**Os10g0518800 (Os10g0518800 protein) in Oryza sativa**

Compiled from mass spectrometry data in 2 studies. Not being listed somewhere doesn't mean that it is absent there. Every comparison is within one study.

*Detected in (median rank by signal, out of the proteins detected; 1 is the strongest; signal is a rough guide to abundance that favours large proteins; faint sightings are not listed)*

  seed	no. 1800 of 6000 (1 study)
  cultured cells	no. 1100 of 1900 (1 study)

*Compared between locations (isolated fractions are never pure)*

  seed vs leaf — Oryza sativa — 1.8x higher (n=3)